Title: Myristoleic acid

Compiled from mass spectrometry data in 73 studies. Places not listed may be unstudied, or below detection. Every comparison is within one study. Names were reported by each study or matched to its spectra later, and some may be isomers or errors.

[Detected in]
blood plasma (Homo sapiens); 11 studies
blood serum (Homo sapiens); 8 studies
feces (Homo sapiens); 5 studies
blood plasma (Mus musculus); 5 studies
cecal contents (Mus musculus); 3 studies
feces (Mus musculus); 3 studies
blood (Homo sapiens); 2 studies
liver (Mus musculus); 2 studies
blood serum (Mus musculus); 2 studies
feces (microbial community with Homo sapiens); 2 studies
eggs (Aedes albopictus); 1 study
blood plasma (Bos taurus); 1 study
uterine fluid (Bos taurus); 1 study
head (Drosophila melanogaster); 1 study
cultured cells (Fusobacterium nucleatum); 1 study
latex (Hevea brasiliensis); 1 study
pancreas (Homo sapiens); 1 study
keratinocytes (Homo sapiens); 1 study
sputum (Homo sapiens); 1 study
pancreatic cyst fluid (Homo sapiens); 1 study
fibroblasts (Homo sapiens); 1 study
induced neurons (Homo sapiens); 1 study
prostate (Homo sapiens); 1 study
breast milk (Homo sapiens); 1 study
jejunum lumen (Homo sapiens); 1 study
liver (Homo sapiens); 1 study
saliva (Homo sapiens); 1 study
intestinal lumen (Homo sapiens); 1 study
stool (Homo sapiens); 1 study
thyroid (Homo sapiens); 1 study
vitreous humor (Homo sapiens); 1 study
IMR-90 cells (Homo sapiens); 1 study
glioblastoma neurospheres (Mus musculus); 1 study
placenta (Mus musculus); 1 study
kidney cortex (Mus musculus); 1 study
kidney (Mus musculus); 1 study
heart (Mus musculus); 1 study
cecal contents (Mus musculus with Tritrichomonas musculis); 1 study
cecum (Mus musculus); 1 study
cecum (Mus musculus with Tritrichomonas musculis); 1 study
blood serum (Mus musculus with Tritrichomonas musculis); 1 study
feces (Mus musculus with Limosilactobacillus reuteri); 1 study
CD4+ T cells (Mus musculus); 1 study
portal vein plasma (Mus musculus); 1 study
CD8+ T cells (Mus musculus); 1 study
cultured cells (Porphyromonas gingivalis); 1 study
hypothalamus (Rattus norvegicus); 1 study
colon (Rattus norvegicus); 1 study
spleen (Rattus norvegicus); 1 study
blood plasma (Rattus norvegicus); 1 study
blood plasma (Tamiasciurus hudsonicus); 1 study
cultured cells (Toxoplasma gondii); 1 study
cultured cells (Veillonella parvula); 1 study

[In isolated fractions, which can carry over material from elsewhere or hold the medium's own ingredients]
HT-29 cells, culture medium (Homo sapiens); 1 study
Caco-2 cells, culture medium (Homo sapiens); 1 study
culture medium (Homo sapiens); 1 study
brain, tissue homogenate supernatant (Mus musculus with Staphylococcus aureus); 1 study
galea, tissue homogenate supernatant (Mus musculus with Staphylococcus aureus); 1 study
periprosthetic tissue, tissue homogenate supernatant (Mus musculus with Staphylococcus aureus); 1 study
cultured cells, culture medium (Veillonella parvula); 1 study

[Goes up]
serum of male student race-walking athletes | immediately after race walk vs before race walk | 2.7x (n=19)
serum of female C57BL/6J mice bearing subcutaneous tumors | low-fiber purified diet vs chow, both with anti-PD-1 | 2.2x (n=8)
activated splenic naive CD8+ T cells from male C57BL/6J mice, cultured with anti-CD3, anti-CD28 and IL-2 for 24 h | G6pd knockout vs G6pd control | 2.4x (n=3)
cecal contents of male 129S1 mice fed a high-fat diet vs cecal contents of male C57BL/6J mice fed a high-fat diet | 129S1 vs C57BL/6J | 2.7x (n=6)
anaerobic liquid cultures of Fusobacterium nucleatum (cells and medium) | 48 h vs 6 h of growth in CHG medium | 7.5x (n=3)
anaerobic liquid cultures of Fusobacterium nucleatum (cells and medium) | 48 h vs 6 h of growth in Mega medium | 23x (n=3)
stool of healthy adult volunteers | exclusive enteral nutrition diet vs omnivore diet | 2.5x (n=10)
feces of infants and young children | age 2 months vs birth | 2.2x (n=40)
periprosthetic tissue homogenate supernatant from C57BL/6J mice with S. aureus prosthetic joint infection | day 14 vs day 3 post-infection | 1.6x (n=5)

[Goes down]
EDTA blood samples from adolescents | 270 min into clamp vs baseline, in controls | 6.2x (n=6)
EDTA blood samples from adolescents | 270 min into clamp vs baseline, in PCOS | 5.6x (n=18)
EDTA blood samples from adolescents | 120 min after oral glucose load vs fasting, in PCOS | 3.7x (n=13)
plasma of mice | acarbose vs control | 2.5x (n=13)
blood plasma of rats fed a low-fat control diet | after meal vs before meal, control low-fat diet | 2.6x (n=10)
blood plasma of rats fed a high-fat diet vs blood plasma of rats fed a low-fat control diet | high-fat diet vs low-fat control diet, before meal | 1.6x (n=10)
cecal contents of 129S1/SvImJ mice | vancomycin vs placebo, both on high-fat diet | 15x (n=4)
cecal contents of 129S6/SvEvTac mice | metronidazole vs placebo, both on high-fat diet | 7x (n=4)
anaerobic liquid cultures of Eggerthella lenta (cells and medium) | 48 h vs 6 h of growth in Mega-R medium | 2x (n=3)

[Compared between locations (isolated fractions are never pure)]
Mus musculus tissue homogenate supernatant | galea vs brain, day 3 post-infection | 2.2x higher (n=5)